## PAX7, Paired box protein Pax-7 in Homo sapiens

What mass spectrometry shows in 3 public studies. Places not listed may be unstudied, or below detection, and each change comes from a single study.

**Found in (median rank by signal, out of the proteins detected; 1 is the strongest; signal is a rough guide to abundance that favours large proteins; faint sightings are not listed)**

• TT cells: rank 3400 of 8100 (1 study)
• luminal progenitor cells: rank 3000 of 5800 (1 study)
• prostate cancer cells: rank 6600 of 9600 (1 study)

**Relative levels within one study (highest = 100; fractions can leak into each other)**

• TT cells 100